# Rattus norvegicus E3 ubiquitin-protein ligase RNF5 (Rnf5)

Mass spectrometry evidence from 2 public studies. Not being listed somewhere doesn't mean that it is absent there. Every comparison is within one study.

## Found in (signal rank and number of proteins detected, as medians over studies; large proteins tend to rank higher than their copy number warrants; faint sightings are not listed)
- kidney tubules | no. 3000 of 5900 (1 study)
- glomerulus | no. 4300 of 6200 (1 study)

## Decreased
- 7-day myotubes vs undifferentiated myoblasts, in membrane-enriched fraction of rat L6 myoblast cell line differentiated into myotubes: 1.4-fold (n=3)